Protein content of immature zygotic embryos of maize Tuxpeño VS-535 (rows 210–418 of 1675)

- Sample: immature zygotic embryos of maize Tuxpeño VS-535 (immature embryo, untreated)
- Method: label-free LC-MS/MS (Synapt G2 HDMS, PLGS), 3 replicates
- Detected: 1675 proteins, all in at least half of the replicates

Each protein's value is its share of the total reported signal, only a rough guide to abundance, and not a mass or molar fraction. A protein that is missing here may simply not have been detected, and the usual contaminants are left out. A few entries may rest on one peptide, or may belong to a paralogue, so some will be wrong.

rank,id,accession,name,amount (ppm)
210,POD1,B6U9S6,APx1-Cytosolic Ascorbate Peroxidase,1100
211,ZEAMMB73_Zm00001d002051,A0A1D6DW08,D-3-phosphoglycerate dehydrogenase 3 chloroplastic,1100
212,Maz87,P93635,Actin,1100
213,APX1_7,A0A317YFV6,L-ascorbate peroxidase 1_ cytosolic,1100
214,Zm00014a_037250,A0A3L6ERW7,Tubulin alpha chain,1100
215,GLB1,P15590,Globulin-1 S allele,1100
216,HSP70_11,A0A3L6DEU1,Heat shock cognate protein,1100
217,RP-P0_1,A0A3L6E9M0,60S acidic ribosomal protein P0,1100
218,GLB1_0,A0A317YIM6,Globulin-1 S allele,1100
219,B6T145,B6T145,Histone H4,1100
220,B4FS18,B4FS18,PEROXIDASE_4 domain-containing protein,1100
221,Glb1-L,Q03865,Vicilin-like embryo storage protein,1100
222,ZEAMMB73_Zm00001d033447,C0PGM3,Globulin-1 S allele,1100
223,eIF-4A,O24558,Translation initiation factor,1100
224,B6SKW0,B6SKW0,Histone H4,1100
225,B4FNQ5,B4FNQ5,Histone H4,1100
226,ZEAMMB73_Zm00001d006008,A0A1D6ES21,Heat shock protein 90-2,1100
227,adh1A,Q5GA23,Alcohol dehydrogenase 1,1100
228,LOC100280735,C0PLN9,D-3-phosphoglycerate dehydrogenase,1100
229,PGDH1_2,A0A3L6GEL4,D-3-phosphoglycerate dehydrogenase,1100
230,A0A1X8C9D1,A0A1X8C9D1,Uncharacterized protein,1100
231,ZEAMMB73_Zm00001d035201,B4FNM4,60S acidic ribosomal protein P0,1100
232,ZEAMMB73_Zm00001d009640,A0A1D6FKW0,Malate dehydrogenase,1100
233,Q5EBY7,Q5EBY7,Heat shock protein 70,1000
234,Q41741,Q41741,Eukaryotic initiation factor 4A,1000
235,LOC100284697,B4FBK3,Eukaryotic initiation factor 4A,1000
236,GRF1,P49106,14-3-3-like protein GF14-6,1000
237,BIPE2,P24067,Luminal-binding protein 2,1000
238,GRF1_4,A0A3L6FUT9,14-3-3-like protein GF14-6,1000
239,ZEAMMB73_Zm00001d054043,B4FWJ8,Binding protein homolog2,1000
240,BIPE3,O24581,Luminal-binding protein 3,1000
241,B6TJT5,B6TJT5,14-3-3-like protein GF14-6,1000
242,B7ZX06,B7ZX06,60S acidic ribosomal protein P0,1000
243,C4J316,C4J316,D-3-phosphoglycerate dehydrogenase,1000
244,ZEAMMB73_Zm00001d008414,A0A1D6FCM2,L-ascorbate peroxidase 2 cytosolic,1000
245,PGMC2_0,A0A3L6E132,Phosphoglucomutase_ cytoplasmic 2,1000
246,TUBA3,P22275,Tubulin alpha-3 chain,1000
247,LOC100274264,B4FZU8,Malate dehydrogenase,990
248,BIPE2_0,A0A3L6ELZ4,Luminal-binding protein 2,990
249,RP-P0_0,A0A3L6EYT2,60S acidic ribosomal protein P0,990
250,RP-P0,O24573,Large ribosomal subunit protein uL10,990
251,B6T0X0,B6T0X0,Histone H4,980
252,LOC100273404,B4FVB1,Actin-7,980
253,ZEAMMB73_Zm00001d043382,A0A1D6NB04,Aspartate aminotransferase,980
254,ZEAMMB73_Zm00001d053798,A0A1D6QSB0,Glyceraldehyde-3-phosphate dehydrogenase,980
255,APX1_0,A0A3L6ENY6,L-ascorbate peroxidase 1_ cytosolic,980
256,Zm00014a_021056,A0A3L6E4W9,PEROXIDASE_4 domain-containing protein,980
257,APX1_8,A0A317YAU5,L-ascorbate peroxidase 1_ cytosolic,980
258,Zm00014a_019795,A0A317YDH8,Actin-3,980
259,ZEAMMB73_Zm00001d034761,A0A1D6LAN8,Actin-7,980
260,LOC100191900,B4FAK9,Glyceraldehyde-3-phosphate dehydrogenase,980
261,ZEAMMB73_Zm00001d020786,A0A1D6I684,L-ascorbate peroxidase 2 cytosolic,970
262,ZEAMMB73_Zm00001d054096,A0A1D6QVA2,L-ascorbate peroxidase 2 cytosolic,970
263,ZEAMMB73_Zm00001d030685,A0A1D6KDY5,L-ascorbate peroxidase 2 cytosolic,970
264,LOC100279512,K7TL05,General regulatory factor2,960
265,ZEAMMB73_Zm00001d015383,A0A1D6H1J5,Glyceraldehyde-3-phosphate dehydrogenase,960
266,LOC100282981,A0A1D6H1J8,Glyceraldehyde-3-phosphate dehydrogenase,960
267,GRF2,Q01526,14-3-3-like protein GF14-12,960
268,B8A293,B8A293,Glyceraldehyde-3-phosphate dehydrogenase,960
269,ZEAMMB73_Zm00001d006056,A0A1D6ESJ9,L-ascorbate peroxidase 2 cytosolic,950
270,ZEAMMB73_Zm00001d013428,A0A1D6GJ73,Phosphoglucomutase2,940
271,P93804,P93804,"Phosphoglucomutase, cytoplasmic 1",940
272,B4FAE5,B4FAE5,"phosphoglucomutase (alpha-D-glucose-1,6-bisphosphate-dependent)",940
273,ZEAMMB73_Zm00001d038867,A0A1D6MBH1,Uncharacterized protein,940
274,PGMC1,A0A3L6EKW9,Phosphoglucomutase_ cytoplasmic 1,940
275,B6SL40,B6SL40,D-3-phosphoglycerate dehydrogenase,930
276,LOC100272900,B4FRJ1,Malate dehydrogenase,930
277,MMDHI,A0A3L6FDC0,Malate dehydrogenase,930
278,D0EZP0,D0EZP0,Malate dehydrogenase,920
279,At3g15020,A0A3L6DPN9,Malate dehydrogenase,920
280,B6TGF1,B6TGF1,Malate dehydrogenase,920
281,ZEAMMB73_Zm00001d022383,A0A1D6ILX2,L-ascorbate peroxidase 2 cytosolic,920
282,LOC100191846,B4FAD9,UTP--glucose-1-phosphate uridylyltransferase,920
283,ZEAMMB73_Zm00001d014993,A0A1D6GYM2,Luminal-binding protein 2,920
284,B4FPR8,B4FPR8,Elongation factor 2,910
285,MDHC_0,A0A317YK77,Malate dehydrogenase,900
286,Q08062,Q08062,"Malate dehydrogenase, cytoplasmic",900
287,ZEAMMB73_Zm00001d021421,A0A1D6IAS8,UTP--glucose-1-phosphate uridylyltransferase,890
288,RACK1A_1,A0A3L6DUI8,Guanine nucleotide-binding protein subunit beta-like protein A,860
289,LOC542363,A0A1D6L3D1,Alcohol dehydrogenase 1,860
290,LOC100216946,B4FKM1,Guanine nucleotide-binding protein beta subunit-like protein,860
291,ZEAMMB73_Zm00001d033746,A0A1D6L1Y9,Phosphoglucomutase1,840
292,C0PHV6,C0PHV6,"phosphoglucomutase (alpha-D-glucose-1,6-bisphosphate-dependent)",840
293,ZEAMMB73_Zm00001d025617,A0A1D6J841,General regulatory factor2,840
294,P93805,P93805,"Phosphoglucomutase, cytoplasmic 2",840
295,LOC100285226,B6U284,14-3-3-like protein,830
296,Zm00014a_015572,A0A3L6EYY9,14-3-3-like protein GF14-C,830
297,tua4,Q08333,Alpha tubulin,830
298,B6SJU5,B6SJU5,Polyubiquitin containing 7 ubiquitin monomers,820
299,LOC100381658,C0HHU2,23-bisphosphoglycerate-independent phosphoglycerate mutase 1,810
300,ZEAMMB73_Zm00001d043086,A0A1D6N8I8,23-bisphosphoglycerate-independent phosphoglycerate mutase 1,810
301,ZEAMMB73_Zm00001d037877,A0A1D6M1J1,Elongation factor 1-alpha,800
302,ZEAMMB73_Zm00001d008619,K7UUB0,Triose phosphate isomerase3,800
303,B6T2R0,B6T2R0,Triosephosphate isomerase_ cytosolic,800
304,B6UGJ0,B6UGJ0,Globulin-1 S allele,790
305,LOC542382,Q7M1Z8,Globulin-2,790
306,ZEAMMB73_Zm00001d034773,A0A1D6LB93,Elongation factor 2,790
307,ZEAMMB73_Zm00001d034413,A0A1D6L7G4,Globulin-2,790
308,TUBB8,Q41785,Tubulin beta-8 chain,790
309,TUBB5,Q43697,Tubulin beta-5 chain,780
310,atp1,Q1KKB1,ATP synthase subunit alpha,780
311,LOC100282150,C0PHR4,Adenosylhomocysteinase,780
312,SAHH,A0A3L6F3K9,Adenosylhomocysteinase,780
313,B6T440,B6T440,Adenosylhomocysteinase,780
314,ATPA,P05494,"ATP synthase subunit alpha, mitochondrial",780
315,atp1-a2,Q6R987,ATP synthase subunit alpha,780
316,Zm00014a_001064,A0A317Y470,14-3-3-like protein GF14-C,770
317,LOC103643291,B6SRI4,14-3-3-like protein,770
318,Q6PLR9,Q6PLR9,14-3-3-like protein,770
319,TUBA6,P33627,Tubulin alpha-6 chain,770
320,B6TGG2,B6TGG2,2_3-bisphosphoglycerate-independent phosphoglycerate mutase,760
321,B4FHH4,B4FHH4,"Triosephosphate isomerase, cytosolic",760
322,Zm00014a_017419,A0A3L6DIB4,Triosephosphate isomerase_ cytosolic,750
323,LOC100280585,B6SJ21,Guanine nucleotide-binding protein beta subunit-like protein,750
324,RACK1A_0,A0A3L6E4Z8,Guanine nucleotide-binding protein subunit beta-like protein A,750
325,B6TFF6,B6TFF6,Enoyl-[acyl-carrier-protein] reductase,750
326,LOC100193519,B4FFA7,Enoyl-[acyl-carrier-protein] reductase,750
327,REFA1_6,A0A3L6EA27,Elongation factor 1-alpha,750
328,PGMC2_3,A0A317Y4Q7,Phosphoglucomutase_ cytoplasmic 2,750
329,LOC100286153,B6UF55,5-methyltetrahydropteroyltriglutamate--homocysteine methyltransferase,740
330,Os12g0623900,A0A317Y694,5-methyltetrahydropteroyltriglutamate--homocysteine methyltransferase 1,740
331,LOC542578,B8A306,2_3-bisphosphoglycerate-independent phosphoglycerate mutase,740
332,ZEAMMB73_Zm00001d009227,A0A1D6FI94,Tr-type G domain-containing protein,740
333,P30792,P30792,"2,3-bisphosphoglycerate-independent phosphoglycerate mutase",740
334,ZEAMMB73_Zm00001d012518,A0A1D6G992,2_3-bisphosphoglycerate-independent phosphoglycerate mutase,740
335,LOC100191463,B6T4R3,UTP--glucose-1-phosphate uridylyltransferase,730
336,C0PA67,C0PA67,Tubulin beta chain,720
337,OsI_13867,A0A317YC42,Cupincin,720
338,GF14D_0,A0A3L6EZ34,14-3-3-like protein GF14-D,720
339,ZEAMMB73_Zm00001d043158,B4FTM1,Tubulin beta chain,710
340,PMGI_7,A0A3L6FFF6,2_3-bisphosphoglycerate-independent phosphoglycerate mutase,710
341,ZEAMMB73_Zm00001d013644,A0A1D6GL75,5-methyltetrahydropteroyltriglutamate--homocysteine methyltransferase 1,710
342,LOC541714,B8A1R8,5-methyltetrahydropteroyltriglutamate--homocysteine methyltransferase 1,710
343,BIPE3_1,A0A3L6F420,Luminal-binding protein 3,710
344,TUBB2,P18026,Tubulin beta-2 chain,710
345,PGMC2_2,A0A3L6E986,Phosphoglucomutase_ cytoplasmic 2,710
346,PGMC2_1,A0A3L6EC17,Phosphoglucomutase_ cytoplasmic 2,710
347,hsp,Q9S986,Hsp70 protein,710
348,TUBB6,Q41783,Tubulin beta-6 chain,710
349,tif4A2,Q9SYS8,Translation initiation factor 4A2,700
350,ZEAMMB73_Zm00001d051769,A0A1D6Q9R4,L-ascorbate peroxidase 2 cytosolic,700
351,APX1_2,A0A3L6F7F8,L-ascorbate peroxidase 1_ cytosolic,700
352,ZEAMMB73_Zm00001d034421,A0A1R3MNR4,Actin-7,700
353,A0A1X8LRQ5,A0A1X8LRQ5,Uncharacterized protein,700
354,A0A1X8LR70,A0A1X8LR70,Uncharacterized protein,690
355,PMGI_4,A0A3L6DPC2,2_3-bisphosphoglycerate-independent phosphoglycerate mutase,690
356,ZEAMMB73_Zm00001d020342,A0A1D6I3L1,Elongation factor 2,690
357,Zm00014a_003497,A0A317YB44,Acetyl-CoA acetyltransferase_ cytosolic 1,690
358,GF14D_2,A0A3L6G2K2,14-3-3-like protein GF14-D,690
359,LOC542285,B4FRG1,14-3-3-like protein,690
360,ZEAMMB73_Zm00001d007446,A0A1D6F6I5,14-3-3-like protein,690
361,UGPA_1,A0A3L6E585,UTP--glucose-1-phosphate uridylyltransferase,690
362,LOC101202696,B4FSN1,Thiolase1,680
363,B4FT47,B4FT47,14_3_3 domain-containing protein,680
364,B6T7L9,B6T7L9,14-3-3-like protein,680
365,ZEAMMB73_Zm00001d021788,A0A1D6IFM0,Elongation factor 1-alpha,680
366,ZEAMMB73_Zm00001d006309,A0A1D6EUP8,UTP--glucose-1-phosphate uridylyltransferase,680
367,PFP-BETA,A0A1D6NR86,Pyrophosphate--fructose 6-phosphate 1-phosphotransferase subunit beta,680
368,Os01g0760600,A0A3L6FA48,Aspartate aminotransferase,670
369,PFP-BETA_0,A0A3L6DGI5,Pyrophosphate--fructose 6-phosphate 1-phosphotransferase subunit beta,670
370,LOC100282190,B4FQM2,Pyrophosphate--fructose 6-phosphate 1-phosphotransferase subunit beta,670
371,ZEAMMB73_Zm00001d040375,A0A1D6MQG5,Triosephosphate isomerase cytosolic,670
372,A0A1X8LQR9,A0A1X8LQR9,Uncharacterized protein,670
373,A0A1X8LQR7,A0A1X8LQR7,Uncharacterized protein,670
374,Zm00014a_027682,A0A3L6FQH0,Actin-1,660
375,ZEAMMB73_Zm00001d045544,A0A1D6NWP6,Chaperonin 60 subunit beta 2 chloroplastic,660
376,LOC100382290,C0P664,Tubulin beta chain,660
377,LOC542185,C0P530,Chaperonin 60 subunit beta 2 chloroplastic,660
378,ZEAMMB73_Zm00001d013410,A0A1D6GJ11,Actin-1,650
379,CPN60B1,A0A3L6EER7,Chaperonin 60 subunit beta 1_ chloroplastic,650
380,B6TCA2,B6TCA2,Acetyl-CoA acetyltransferase_ cytosolic 1,650
381,B4FC53,B4FC53,Cl27608_1,650
382,LOC100280823,B6SMQ5,Triose phosphate isomerase5,650
383,ZEAMMB73_Zm00001d035937,A0A1D6LJS9,Chaperonin 60 subunit beta 2 chloroplastic,650
384,APX1_6,A0A3L6EST0,L-ascorbate peroxidase 1_ cytosolic,650
385,B8A2B4,B8A2B4,WD_REPEATS_REGION domain-containing protein,650
386,Glb1-S,Q03866,Vicilin-like embryo storage protein,640
387,ZEAMMB73_Zm00001d025381,K7U3E1,Histone H3.2,640
388,Maz83,P93636,Actin,640
389,Q9LKY5,Q9LKY5,Tubulin alpha chain,640
390,ZEAMMB73_Zm00001d003730,A0A1D6EBC0,Histone H3.2,640
391,H3C2,P69246,Histone H3.2,640
392,ZEAMMB73_Zm00001d036664,A0A1D6LQ82,Putative phosphoglucomutase cytoplasmic 1,630
393,ZEAMMB73_Zm00001d048201,A0A1D6PIG1,Inositol-3-phosphate synthase isozyme 1,630
394,mips2,A1JUJ0,Inositol-3-phosphate synthase isozyme 1,630
395,ATPA_0,A0A3L6FLE3,ATP synthase subunit alpha,630
396,Zm00014a_030129,A0A3L6E2X4,Tubulin alpha chain,620
397,Os08g0327400,A0A3L6F248,Enoyl-[acyl-carrier-protein] reductase,620
398,Maz56,P93639,Actin,620
399,LOC100281811,B6SZ83,Actin-7,620
400,ZEAMMB73_Zm00001d006651,A0A1D6EZF6,Tubulin alpha chain,620
401,ACT7_8,A0A3L6FJU1,Actin-7,620
402,Maz89,P93634,Actin,620
403,C0P597,C0P597,Tubulin beta chain,610
404,B4G1F3,B4G1F3,Tubulin beta chain,610
405,ZEAMMB73_Zm00001d031212,A0A1D6KGY0,Thiolase1,610
406,Zm00014a_001578,A0A3L6DCR4,RuBisCO large subunit-binding protein subunit beta_ chloroplastic,610
407,B4FV86,B4FV86,Actin-1,610
408,B6T505,B6T505,Tubulin beta chain,610
409,ZEAMMB73_Zm00001d036666,A0A1D6LQ83,Putative phosphoglucomutase cytoplasmic 1,610
410,Maz63,P93638,Actin,600
411,GAPCP2,A0A3L6F7T3,Glyceraldehyde-3-phosphate dehydrogenase GAPCP2_ chloroplastic,600
412,B6T9P4,B6T9P4,Inositol-3-phosphate synthase,600
413,ZEAMMB73_Zm00001d028180,A0A1D6JSL6,Low phytic acid1,600
414,RPL4A_1,A0A3L6FXT1,60S ribosomal protein L4-1,600
415,ZEAMMB73_Zm00001d018856,A0A1D6HSR2,14-3-3-like protein GF14 nu,590
416,RUBB_1,A0A3L6EXQ7,RuBisCO large subunit-binding protein subunit beta_ chloroplastic,590
417,ZEAMMB73_Zm00001d007824,B4FVJ0,60S ribosomal protein L4-1,590
418,B6SK79,B6SK79,60S ribosomal protein L4,590